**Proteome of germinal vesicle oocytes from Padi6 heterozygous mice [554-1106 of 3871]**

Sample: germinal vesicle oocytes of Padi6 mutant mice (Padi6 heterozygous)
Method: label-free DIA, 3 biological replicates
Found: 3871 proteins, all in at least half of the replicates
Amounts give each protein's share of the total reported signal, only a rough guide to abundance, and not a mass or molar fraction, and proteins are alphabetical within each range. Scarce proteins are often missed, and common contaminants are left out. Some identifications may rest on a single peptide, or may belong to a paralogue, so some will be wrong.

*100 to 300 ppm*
gene	protein name
Aaas	Aladin
Aars1	Alanine--tRNA ligase, cytoplasmic
Aarsd1	Alanyl-tRNA editing protein Aarsd1
Abcb11	Bile salt export pump
Abcf3	ATP-binding cassette sub-family F member 3
Abhd12	Lysophosphatidylserine lipase ABHD12
Abr	Active breakpoint cluster region-related protein
Acad10	Acyl-CoA dehydrogenase family member 10
Acbd3	Golgi resident protein GCP60
Aco1	Cytoplasmic aconitate hydratase
Acot13	Acyl-coenzyme A thioesterase 13
Acot7	Cytosolic acyl coenzyme A thioester hydrolase
Acot8	Acyl-coenzyme A thioesterase 8
Acsl1	Long-chain-fatty-acid--CoA ligase 1
Acsl4	Long-chain-fatty-acid--CoA ligase 4
Actn3	Alpha-actinin-3
Actr1a	Alpha-centractin
Ada	Adenosine deaminase
Adam10	Disintegrin and metalloproteinase domain-containing protein 10
Adprh	ADP-ribosylhydrolase ARH1
Adrm1	Proteasomal ubiquitin receptor ADRM1
Adsl	Adenylosuccinate lyase
Afdn	Afadin
Ahcyl2	Putative adenosylhomocysteinase 3
Aip	AH receptor-interacting protein
Akr1b8	Aldose reductase-related protein 2
Akr1c18	Aldo-keto reductase family 1 member C18
Alad	Delta-aminolevulinic acid dehydratase
Amacr	Alpha-methylacyl-CoA racemase
Anp32a	Acidic leucine-rich nuclear phosphoprotein 32 family member A
Anxa5	Annexin A5
Ap2a1	AP-2 complex subunit alpha-1
Apoa1	Apolipoprotein A-I
Arih1	E3 ubiquitin-protein ligase ARIH1
Arl3	ADP-ribosylation factor-like protein 3
Armc10	Armadillo repeat-containing protein 10
Arpc4	Actin-related protein 2/3 complex subunit 4
Aspscr1	Tether containing UBX domain for GLUT4
Atg5	Autophagy protein 5
Atl1	Atlastin-1
Atp1b3	Sodium/potassium-transporting ATPase subunit beta-3
Atp2c1	Calcium-transporting ATPase type 2C member 1
Atp5f1c	ATP synthase F(1) complex subunit gamma, mitochondrial
Atp5mg	ATP synthase F(0) complex subunit g, mitochondrial
Atp5mk	ATP synthase F(0) complex subunit k, mitochondrial
Atp5pd	ATP synthase peripheral stalk subunit d, mitochondrial
Atp5po	ATP synthase peripheral stalk subunit OSCP, mitochondrial
Atp6ap2	Renin receptor
Atp6v0d1	V-type proton ATPase subunit d 1
Atp6v1c1	V-type proton ATPase subunit C 1
Atp6v1d	V-type proton ATPase subunit D
Atp6v1h	V-type proton ATPase subunit H
Bag6	Large proline-rich protein BAG6
Bsg	Basigin
Btrc	F-box/WD repeat-containing protein 1A
Bub3	Mitotic checkpoint protein BUB3
Ca14	Carbonic anhydrase 14
Calb1	Calbindin
Camk2g	Calcium/calmodulin-dependent protein kinase type II subunit gamma
Cap1	Adenylyl cyclase-associated protein 1
Caprin2	Caprin-2
Capza2	F-actin-capping protein subunit alpha-2
Capzb	F-actin-capping protein subunit beta
Cars1	Cysteine--tRNA ligase, cytoplasmic
Cd9	CD9 antigen
Cdc37	Hsp90 co-chaperone Cdc37
Cdk5	Cyclin-dependent kinase 5
Cgn	Cingulin
Chchd6	MICOS complex subunit Mic25
Chdh	Choline dehydrogenase, mitochondrial
Chmp2a	Charged multivesicular body protein 2a
Chmp5	Charged multivesicular body protein 5
Cip2a	Protein CIP2A
Cisd1	CDGSH iron-sulfur domain-containing protein 1
Ckap5	Cytoskeleton-associated protein 5
Clybl	Citramalyl-CoA lyase, mitochondrial
Cmas	N-acylneuraminate cytidylyltransferase
Cmpk1	UMP-CMP kinase
Cnn3	Calponin-3
Cnot1	CCR4-NOT transcription complex subunit 1
Coasy	Bifunctional coenzyme A synthase
Copg1	Coatomer subunit gamma-1
Copg2	Coatomer subunit gamma-2
Cops2	COP9 signalosome complex subunit 2
Cops3	COP9 signalosome complex subunit 3
Cops6	COP9 signalosome complex subunit 6
Copz1	Coatomer subunit zeta-1
Cox5b	Cytochrome c oxidase subunit 5B, mitochondrial
Cpa1	Carboxypeptidase A1
Csad	Cysteine sulfinic acid decarboxylase
Csde1	Cold shock domain-containing protein E1
Ctsd	Cathepsin D
Cyb5b	Cytochrome b5 type B
Cyc1	Cytochrome c1, heme protein, mitochondrial
Cycs	Cytochrome c, somatic
Dad1	Dolichyl-diphosphooligosaccharide--protein glycosyltransferase subunit DAD1
Ddi2	Protein DDI1 homolog 2
Ddt	D-dopachrome decarboxylase
Ddx1	ATP-dependent RNA helicase DDX1
Ddx39a	ATP-dependent RNA helicase DDX39A
Ddx39b	Spliceosome RNA helicase Ddx39b
Diaph1	Protein diaphanous homolog 1
Dlgap4	Disks large-associated protein 4
Dlgap5	Disks large-associated protein 5
Dnpep	Aspartyl aminopeptidase
Dop1b	Protein DOP1B
Dsp	Desmoplakin
Dync1i2	Cytoplasmic dynein 1 intermediate chain 2
Dync1li1	Cytoplasmic dynein 1 light intermediate chain 1
Echs1	Enoyl-CoA hydratase, mitochondrial
Eci1	Enoyl-CoA delta isomerase 1, mitochondrial
Ehd4	EH domain-containing protein 4
Eif2s3x	Eukaryotic translation initiation factor 2 subunit 3, X-linked
Eif3c	Eukaryotic translation initiation factor 3 subunit C
Eif3i	Eukaryotic translation initiation factor 3 subunit I
Eif3l	Eukaryotic translation initiation factor 3 subunit L
Eif3m	Eukaryotic translation initiation factor 3 subunit M
Eif4g1	Eukaryotic translation initiation factor 4 gamma 1
Eif4h	Eukaryotic translation initiation factor 4H
Eif5	Eukaryotic translation initiation factor 5
Eif6	Eukaryotic translation initiation factor 6
Elmod2	ELMO domain-containing protein 2
Eloc	Elongin-C
Entpd6	Ectonucleoside triphosphate diphosphohydrolase 6
Epb41l2	Band 4.1-like protein 2
Eprs1	Bifunctional glutamate/proline--tRNA ligase
Erp29	Endoplasmic reticulum resident protein 29
Etf1	Eukaryotic peptide chain release factor subunit 1
Etfa	Electron transfer flavoprotein subunit alpha, mitochondrial
Etfb	Electron transfer flavoprotein subunit beta
Fam162a	Protein FAM162A
Fbxo7	F-box only protein 7
Fdft1	Squalene synthase
Fip1l1	Pre-mRNA 3'-end-processing factor FIP1
Fis1	Mitochondrial fission 1 protein
Flna	Filamin-A
Fubp1	Far upstream element-binding protein 1
Fxr2	RNA-binding protein FXR2
Gclm	Glutamate--cysteine ligase regulatory subunit
Gfm1	Elongation factor G, mitochondrial
Gfpt1	Glutamine--fructose-6-phosphate aminotransferase [isomerizing] 1
Gja1	Gap junction alpha-1 protein
Gk	Glycerol kinase
Glo1	Lactoylglutathione lyase
Glud1	Glutamate dehydrogenase 1, mitochondrial
Gmps	GMP synthase [glutamine-hydrolyzing]
Gnai2	Guanine nucleotide-binding protein G(i) subunit alpha-2
Gnai3	Guanine nucleotide-binding protein G(i) subunit alpha-3
Gng12	Guanine nucleotide-binding protein G(I)/G(S)/G(O) subunit gamma-12
Gpaa1	GPI-anchor transamidase component GPAA1
Gspt1	Eukaryotic peptide chain release factor GTP-binding subunit ERF3A
Gys1	Glycogen [starch] synthase, muscle
H1.8	Histone H1.8
H2ac4/H2ac6/H2ac7/…	Histone H2A type 1-B
Hadh	Hydroxyacyl-coenzyme A dehydrogenase, mitochondrial
Hadha	Trifunctional enzyme subunit alpha, mitochondrial
Hat1	Histone acetyltransferase type B catalytic subunit
Hba	Hemoglobin subunit alpha
Hdac6	Protein deacetylase HDAC6
Hnrnpd	Heterogeneous nuclear ribonucleoprotein D0
Hnrnpf	Heterogeneous nuclear ribonucleoprotein F
Hook1	Protein Hook homolog 1
Hsdl2	Hydroxysteroid dehydrogenase-like protein 2
Hspa4l	Heat shock 70 kDa protein 4L
Iah1	Isoamyl acetate-hydrolyzing esterase 1 homolog
Iars1	Isoleucine--tRNA ligase, cytoplasmic
Idh1	Isocitrate dehydrogenase [NADP] cytoplasmic
Idh3g	Isocitrate dehydrogenase [NAD] subunit gamma 1, mitochondrial
Igf2bp3	Insulin-like growth factor 2 mRNA-binding protein 3
Ipo5	Importin-5
Ipo9	Importin-9
Iqgap1	Ras GTPase-activating-like protein IQGAP1
Ist1	IST1 homolog
Ivd	Isovaleryl-CoA dehydrogenase, mitochondrial
Jup	Junction plakoglobin
Kif2a	Kinesin-like protein KIF2A
Kit	Mast/stem cell growth factor receptor Kit
Ktn1	Kinectin
Lancl1	Glutathione S-transferase LANCL1
Laptm4b	Lysosomal-associated transmembrane protein 4B
Larp4b	La-related protein 4B
Letm1	Mitochondrial proton/calcium exchanger protein
Lman1	Protein ERGIC-53
Lman2	Vesicular integral-membrane protein VIP36
Lpin2	Phosphatidate phosphatase LPIN2
Lrp1	Prolow-density lipoprotein receptor-related protein 1
Lsm1	U6 snRNA-associated Sm-like protein LSm1
Lsm2	U6 snRNA-associated Sm-like protein LSm2
Lsm4	U6 snRNA-associated Sm-like protein LSm4
Lypla1	Acyl-protein thioesterase 1
Lyz1	Lysozyme C-1
Map2k1	Dual specificity mitogen-activated protein kinase kinase 1
Mapk3	Mitogen-activated protein kinase 3
Mcm2	DNA replication licensing factor MCM2
Me2	NAD-dependent malic enzyme, mitochondrial
Micu1	Calcium uptake protein 1, mitochondrial
Micu2	Calcium uptake protein 2, mitochondrial
Mlec	Malectin
Mms19	MMS19 nucleotide excision repair protein homolog
Mob4	MOB-like protein phocein
Mocs3	Adenylyltransferase and sulfurtransferase MOCS3
Mpst	3-mercaptopyruvate sulfurtransferase
Mtap	S-methyl-5'-thioadenosine phosphorylase
Mtch1	Mitochondrial carrier homolog 1
Mthfd1l	Monofunctional C1-tetrahydrofolate synthase, mitochondrial
Myl6	Myosin light polypeptide 6
Myo10	Unconventional myosin-X
Myo18a	Unconventional myosin-XVIIIa
Myo5a	Unconventional myosin-Va
Naa35	N-alpha-acetyltransferase 35, NatC auxiliary subunit
Naa50	N-alpha-acetyltransferase 50
Naalad2	N-acetylated-alpha-linked acidic dipeptidase 2
Nadk2	NAD kinase 2, mitochondrial
Nans	N-acetylneuraminate-9-phosphate synthase
Napa	Alpha-soluble NSF attachment protein
Nceh1	Neutral cholesterol ester hydrolase 1
Nck1	SH2/SH3 adapter protein Nck1
Ndufb10	NADH dehydrogenase [ubiquinone] 1 beta subcomplex subunit 10
Ndufb11	NADH dehydrogenase [ubiquinone] 1 beta subcomplex subunit 11, mitochondrial
Ndufb4	NADH dehydrogenase [ubiquinone] 1 beta subcomplex subunit 4
Ndufb5	NADH dehydrogenase [ubiquinone] 1 beta subcomplex subunit 5, mitochondrial
Ndufs1	NADH-ubiquinone oxidoreductase 75 kDa subunit, mitochondrial
Ndufs3	NADH dehydrogenase [ubiquinone] iron-sulfur protein 3, mitochondrial
Nedd8	Ubiquitin-like protein NEDD8
Nf2	Merlin
Nherf1	Na(+)/H(+) exchange regulatory cofactor NHE-RF1
Nipsnap1	Protein NipSnap homolog 1
Nlrp9a	NACHT, LRR and PYD domains-containing protein 9A
Nme2	Nucleoside diphosphate kinase B
Nomo1	BOS complex subunit NOMO1
Nono	Non-POU domain-containing octamer-binding protein
Npepps	Puromycin-sensitive aminopeptidase
Nrdc	Nardilysin
Nucb1	Nucleobindin-1
Oat	Ornithine aminotransferase, mitochondrial
Ola1	Obg-like ATPase 1
Osbpl8	Oxysterol-binding protein-related protein 8
Oxr1	Oxidation resistance protein 1
Pa2g4	Proliferation-associated protein 2G4
Pacsin2	Protein kinase C and casein kinase substrate in neurons protein 2
Paip2b	Polyadenylate-binding protein-interacting protein 2B
Pam16	Mitochondrial import inner membrane translocase subunit TIM16
Pbdc1	Protein PBDC1
Pc	Pyruvate carboxylase, mitochondrial
Pcca	Propionyl-CoA carboxylase alpha chain, mitochondrial
Pdhb	Pyruvate dehydrogenase E1 component subunit beta, mitochondrial
Pdk3	[Pyruvate dehydrogenase (acetyl-transferring)] kinase isozyme 3, mitochondrial
Pdlim2	PDZ and LIM domain protein 2
Pdpk1	3-phosphoinositide-dependent protein kinase 1
Pdxdc1	Pyridoxal-dependent decarboxylase domain-containing protein 1
Pex14	Peroxisomal membrane protein PEX14
Pfdn1	Prefoldin subunit 1
Pfdn6	Prefoldin subunit 6
Pgam1	Phosphoglycerate mutase 1
Pgam5	Serine/threonine-protein phosphatase PGAM5, mitochondrial
Pgd	6-phosphogluconate dehydrogenase, decarboxylating
Pgm1	Phosphoglucomutase-1
Pgm2l1	Glucose 1,6-bisphosphate synthase
Pgp	Glycerol-3-phosphate phosphatase
Phpt1	14 kDa phosphohistidine phosphatase
Pik3r1	Phosphatidylinositol 3-kinase regulatory subunit alpha
Pik3r4	Phosphoinositide 3-kinase regulatory subunit 4
Pitrm1	Presequence protease, mitochondrial
Plch1	1-phosphatidylinositol 4,5-bisphosphate phosphodiesterase eta-1
Pld3	5'-3' exonuclease PLD3
Plin3	Perilipin-3
Plxnb2	Plexin-B2
Pmpcb	Mitochondrial-processing peptidase subunit beta
Polr2g	DNA-directed RNA polymerase II subunit RPB7
Ppa1	Inorganic pyrophosphatase
Ppid	Peptidyl-prolyl cis-trans isomerase D
Ppm1b	Protein phosphatase 1B
Ppp1r7	Protein phosphatase 1 regulatory subunit 7
Ppp4c	Serine/threonine-protein phosphatase 4 catalytic subunit
Prune1	Exopolyphosphatase PRUNE1
Psma2	Proteasome subunit alpha type-2
Psma4	Proteasome subunit alpha type-4
Psma5	Proteasome subunit alpha type-5
Psma6	Proteasome subunit alpha type-6
Psma7	Proteasome subunit alpha type-7
Psmb2	Proteasome subunit beta type-2
Psmb7	Proteasome subunit beta type-7
Psmb8	Proteasome subunit beta type-8
Psmc1	26S proteasome regulatory subunit 4
Psmc3	26S proteasome regulatory subunit 6A
Psmc4	26S proteasome regulatory subunit 6B
Psmd1	26S proteasome non-ATPase regulatory subunit 1
Psmd11	26S proteasome non-ATPase regulatory subunit 11
Psmd13	26S proteasome non-ATPase regulatory subunit 13
Psmd3	26S proteasome non-ATPase regulatory subunit 3
Ptgfrn	Prostaglandin F2 receptor negative regulator
Ptpa	Serine/threonine-protein phosphatase 2A activator
Ptpn11	Tyrosine-protein phosphatase non-receptor type 11
Rab10	Ras-related protein Rab-10
Rab22a	Ras-related protein Rab-22A
Rab3d	Ras-related protein Rab-3D
Rab4a	Ras-related protein Rab-4A
Rab4b	Ras-related protein Rab-4B
Rab5c	Ras-related protein Rab-5C
Rab9a	Ras-related protein Rab-9A
Rap1gds1	Rap1 GTPase-GDP dissociation stimulator 1
Rbbp4	Histone-binding protein RBBP4
Rcc2	Protein RCC2
Rhoa	Transforming protein RhoA
Rida	2-iminobutanoate/2-iminopropanoate deaminase
Rmdn3	Regulator of microtubule dynamics protein 3
Rnf123	E3 ubiquitin-protein ligase RNF123
Romo1	Reactive oxygen species modulator 1
Rpa1	Replication protein A 70 kDa DNA-binding subunit
Rpl10	Large ribosomal subunit protein uL16
Rpl10a	Large ribosomal subunit protein uL1
Rpl17	Large ribosomal subunit protein uL22
Rpl23	Large ribosomal subunit protein uL14
Rpl24	Large ribosomal subunit protein eL24
Rpl29	Large ribosomal subunit protein eL29
Rpl3	Large ribosomal subunit protein uL3
Rpl30	Large ribosomal subunit protein eL30
Rpl35	Large ribosomal subunit protein uL29
Rpl35a	Large ribosomal subunit protein eL33
Rpl38	Large ribosomal subunit protein eL38
Rpl7a	Large ribosomal subunit protein eL8
Rpl9	Large ribosomal subunit protein uL6
Rps11	Small ribosomal subunit protein uS17
Rps12	Small ribosomal subunit protein eS12
Rps19	Small ribosomal subunit protein eS19
Rps20	Small ribosomal subunit protein uS10
Rps23	Small ribosomal subunit protein uS12
Rps24	Small ribosomal subunit protein eS24
Rps26	Small ribosomal subunit protein eS26
Rraga	Ras-related GTP-binding protein A
Rrm2b	Ribonucleoside-diphosphate reductase subunit M2 B
Rtcb	RNA-splicing ligase RtcB homolog
Rtn4	Reticulon-4
RTRAF	RNA transcription, translation and transport factor protein
S100a6	Protein S100-A6
Sacm1l	Phosphatidylinositol-3-phosphatase SAC1
Sae1	SUMO-activating enzyme subunit 1
Sars1	Serine--tRNA ligase, cytoplasmic
Sart3	Spliceosome associated factor 3, U4/U6 recycling protein
Scfd1	Sec1 family domain-containing protein 1
Sdha	Succinate dehydrogenase [ubiquinone] flavoprotein subunit, mitochondrial
Sdhb	Succinate dehydrogenase [ubiquinone] iron-sulfur subunit, mitochondrial
Sec22b	Vesicle-trafficking protein SEC22b
Sec23a	Protein transport protein Sec23A
Sec31a	Protein transport protein Sec31A
Sec61a1	Protein transport protein Sec61 subunit alpha isoform 1
Sec61a2	Protein transport protein Sec61 subunit alpha isoform 2
Serbp1	SERPINE1 mRNA-binding protein 1
Sfpq	Splicing factor, proline- and glutamine-rich
Sh3bgrl3	SH3 domain-binding glutamic acid-rich-like protein 3
Slc11a2	Natural resistance-associated macrophage protein 2
Slc25a1	Tricarboxylate transport protein, mitochondrial
Slc44a2	Choline transporter-like protein 2
Slc45a3	Solute carrier family 45 member 3
Slc7a5	Large neutral amino acids transporter small subunit 1
Snx9	Sorting nexin-9
Sod2	Superoxide dismutase [Mn], mitochondrial
Spr	Sepiapterin reductase
Srrm2	Serine/arginine repetitive matrix protein 2
Srsf1	Serine/arginine-rich splicing factor 1
Srsf2	Serine/arginine-rich splicing factor 2
Ssb	Lupus La protein homolog
Ssrp1	FACT complex subunit SSRP1
Stoml2	Stomatin-like protein 2, mitochondrial
Strap	Serine-threonine kinase receptor-associated protein
Strn	Striatin
Stx12	Syntaxin-12
Stx17	Syntaxin-17
Sub1	Activated RNA polymerase II transcriptional coactivator p15
Sumo3	Small ubiquitin-related modifier 3
Supt16h	FACT complex subunit SPT16
Surf4	Surfeit locus protein 4
Sypl1	Synaptophysin-like protein 1
Tacc2	Transforming acidic coiled-coil-containing protein 2
Tars3	Threonine--tRNA ligase 2, cytoplasmic
Tbca	Tubulin-specific chaperone A
Tbcd	Tubulin-specific chaperone D
Tf	Serotransferrin
Tigar	Fructose-2,6-bisphosphatase TIGAR
Timm44	Mitochondrial import inner membrane translocase subunit TIM44
Tm9sf4	Transmembrane 9 superfamily member 4
Tmed10	Transmembrane emp24 domain-containing protein 10
Tmem168	Transmembrane protein 168
Tpi1	Triosephosphate isomerase
Tpm3	Tropomyosin alpha-3 chain
Tpp2	Tripeptidyl-peptidase 2
Trim28	Transcription intermediary factor 1-beta
Tsn	Translin
Ttc9c	Tetratricopeptide repeat protein 9C
Ttll12	Tubulin--tyrosine ligase-like protein 12
Tubb3	Tubulin beta-3 chain
Tufm	Elongation factor Tu, mitochondrial
Tusc3	Dolichyl-diphosphooligosaccharide--protein glycosyltransferase subunit TUSC3
Txndc17	Thioredoxin domain-containing protein 17
Tyms	Thymidylate synthase
Uba2	SUMO-activating enzyme subunit 2
Ube2i	SUMO-conjugating enzyme UBC9
Ube2l3	Ubiquitin-conjugating enzyme E2 L3
Ubfd1	Ubiquitin domain-containing protein UBFD1
Ubr4	E3 ubiquitin-protein ligase UBR4
Ubxn1	UBX domain-containing protein 1
Uggt1	UDP-glucose:glycoprotein glucosyltransferase 1
Uqcrc1	Cytochrome b-c1 complex subunit 1, mitochondrial
Uqcrq	Cytochrome b-c1 complex subunit 8
Uso1	General vesicular transport factor p115
Usp7	Ubiquitin carboxyl-terminal hydrolase 7
Vbp1	Prefoldin subunit 3
Vcl	Vinculin
Vma12	Vacuolar ATPase assembly protein VMA12
Vps29	Vacuolar protein sorting-associated protein 29
Vps4a	Vacuolar protein sorting-associated protein 4A
Vta1	Vacuolar protein sorting-associated protein VTA1 homolog
Vtn	Vitronectin
Wasl	Actin nucleation-promoting factor WASL
Wbp2	WW domain-binding protein 2
Wdr82	WD repeat-containing protein 82
Xpo1	Exportin-1
Xpo7	Exportin-7
Xrcc6	X-ray repair cross-complementing protein 6
Ybx1	Y-box-binding protein 1

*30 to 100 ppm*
gene	protein name
Abcd3	ATP-binding cassette sub-family D member 3
Acads	Short-chain specific acyl-CoA dehydrogenase, mitochondrial
Acly	ATP-citrate synthase
Adpgk	ADP-dependent glucokinase
Agr3	Anterior gradient protein 3
Agtrap	Type-1 angiotensin II receptor-associated protein
Aldh16a1	Aldehyde dehydrogenase family 16 member A1
Amdhd2	N-acetylglucosamine-6-phosphate deacetylase
Anp32b	Acidic leucine-rich nuclear phosphoprotein 32 family member B
Anxa2	Annexin A2
Ap2m1	AP-2 complex subunit mu
Aspm	Abnormal spindle-like microcephaly-associated protein homolog
Atic	Bifunctional purine biosynthesis protein ATIC
Atp5if1	ATPase inhibitor, mitochondrial
Atp6ap1	V-type proton ATPase subunit S1
Bin2	Bridging integrator 2
Bmp15	Bone morphogenetic protein 15
Bola2	BolA-like protein 2
Bscl2	Seipin
Camsap3	Calmodulin-regulated spectrin-associated protein 3
Cd55	Complement decay-accelerating factor, GPI-anchored
Cds1	Phosphatidate cytidylyltransferase 1
Cobll1	Cordon-bleu protein-like 1
Cope	Coatomer subunit epsilon
Cttn	Src substrate cortactin
Cul4a	Cullin-4A
Cyfip1	Cytoplasmic FMR1-interacting protein 1
Cyp11a1	Cholesterol side-chain cleavage enzyme, mitochondrial
Dbndd1	Dysbindin domain-containing protein 1
Dcaf11	DDB1- and CUL4-associated factor 11
Dcun1d1	DCN1-like protein 1
Dmxl2	DmX-like protein 2
Dnaja3	DnaJ homolog subfamily A member 3, mitochondrial
Dnajc3	DnaJ homolog subfamily C member 3
Dnajc9	DnaJ homolog subfamily C member 9
Dr1	Protein Dr1
Eif1ax	Eukaryotic translation initiation factor 1A, X-chromosomal
Eif3a	Eukaryotic translation initiation factor 3 subunit A
Eif3b	Eukaryotic translation initiation factor 3 subunit B
Eif3h	Eukaryotic translation initiation factor 3 subunit H
Eif3k	Eukaryotic translation initiation factor 3 subunit K
Elob	Elongin-B
Ero1b	ERO1-like protein beta
Esyt1	Extended synaptotagmin-1
Ezhip	EZH inhibitory protein
Fabp5	Fatty acid-binding protein 5
Fkbp3	Peptidyl-prolyl cis-trans isomerase FKBP3
Fscn1	Fascin
Fsd1	Fibronectin type III and SPRY domain-containing protein 1
Gars1	Glycine--tRNA ligase
Gcat	2-amino-3-ketobutyrate coenzyme A ligase, mitochondrial
Gdi1	Rab GDP dissociation inhibitor alpha
Gnb1	Guanine nucleotide-binding protein G(I)/G(S)/G(T) subunit beta-1
Gpx3	Glutathione peroxidase 3
Hbb-b1	Hemoglobin subunit beta-1
Hnrnpab	Heterogeneous nuclear ribonucleoprotein A/B
Hnrnpm	Heterogeneous nuclear ribonucleoprotein M
Hpcal1	Hippocalcin-like protein 1
Hscb	Iron-sulfur cluster co-chaperone protein HscB
Igsf8	Immunoglobulin superfamily member 8
Kgd4	Alpha-ketoglutarate dehydrogenase component 4
Khdc1b	KH homology domain-containing protein 1B
Lamtor1	Ragulator complex protein LAMTOR1
Lars1	Leucine--tRNA ligase, cytoplasmic
Lrrc59	Leucine-rich repeat-containing protein 59
Map1lc3b	Microtubule-associated protein 1 light chain 3 beta
Map2k4	Dual specificity mitogen-activated protein kinase kinase 4
Mapre1	Microtubule-associated protein RP/EB family member 1
Mapre2	Microtubule-associated protein RP/EB family member 2
Mcm3	DNA replication licensing factor MCM3
Myo6	Unconventional myosin-VI
Naa16	N-alpha-acetyltransferase 16, NatA auxiliary subunit
Nckap1	Nck-associated protein 1
Ndufa13	NADH dehydrogenase [ubiquinone] 1 alpha subcomplex subunit 13
Nfs1	Cysteine desulfurase
Nif3l1	NIF3-like protein 1
Nme1	Nucleoside diphosphate kinase A
Nup93	Nuclear pore complex protein Nup93
Opa1	Dynamin-like GTPase OPA1, mitochondrial
Osbp	Oxysterol-binding protein 1
Pafah1b2	Platelet-activating factor acetylhydrolase IB subunit alpha2
Pcbd2	Pterin-4-alpha-carbinolamine dehydratase 2
Pdcd2l	Programmed cell death protein 2-like
Pgrmc2	Membrane-associated progesterone receptor component 2
Plk1	Serine/threonine-protein kinase PLK1
Plpp3	Phospholipid phosphatase 3
Ppp1cc	Serine/threonine-protein phosphatase PP1-gamma catalytic subunit
Ppp4r1	Serine/threonine-protein phosphatase 4 regulatory subunit 1
Psma3	Proteasome subunit alpha type-3
Psmb4	Proteasome subunit beta type-4
Psmc5	26S proteasome regulatory subunit 8
Psmd14	26S proteasome non-ATPase regulatory subunit 14
Psmd6	26S proteasome non-ATPase regulatory subunit 6
Psmd8	26S proteasome non-ATPase regulatory subunit 8
Rab18	Ras-related protein Rab-18
Rab5b	Ras-related protein Rab-5B
Rab6a	Ras-related protein Rab-6A
Rac1	Ras-related C3 botulinum toxin substrate 1
Rap2b	Ras-related protein Rap-2b
Rbmxl1	RNA binding motif protein, X-linked-like-1
Rhot2	Mitochondrial Rho GTPase 2
Rpl18a	Large ribosomal subunit protein eL20
Rpl31	Large ribosomal subunit protein eL31
Rps6ka1	Ribosomal protein S6 kinase alpha-1
Scamp5	Secretory carrier-associated membrane protein 5
Serinc5	Serine incorporator 5
Serpina3k	Serine protease inhibitor A3K
Slc12a9	Solute carrier family 12 member 9
Slc16a1	Monocarboxylate transporter 1
Slc30a3	Probable proton-coupled zinc antiporter SLC30A3
Smc4	Structural maintenance of chromosomes protein 4
Snd1	Staphylococcal nuclease domain-containing protein 1
Snrpd1	Small nuclear ribonucleoprotein Sm D1
Snx27	Sorting nexin-27
Spast	Spastin
Srsf3	Serine/arginine-rich splicing factor 3
Sucla2	Succinate--CoA ligase [ADP-forming] subunit beta, mitochondrial
Tjp1	Tight junction protein 1
Tm7sf3	Transmembrane 7 superfamily member 3
Trap1	Heat shock protein 75 kDa, mitochondrial
Trmt112	Multifunctional methyltransferase subunit TRM112-like protein
Ttc5	Tetratricopeptide repeat protein 5
Txndc12	Thioredoxin domain-containing protein 12
U2surp	U2 snRNP-associated SURP motif-containing protein
Upp1	Uridine phosphorylase 1
Uqcrb	Cytochrome b-c1 complex subunit 7
Usp14	Ubiquitin carboxyl-terminal hydrolase 14
Usp39	Ubiquitin carboxyl-terminal hydrolase 39
Vma21	Vacuolar ATPase assembly integral membrane protein Vma21
Wdr37	WD repeat-containing protein 37
Wipi2	WD repeat domain phosphoinositide-interacting protein 2
Wnk1	Serine/threonine-protein kinase WNK1
Xrcc5	X-ray repair cross-complementing protein 5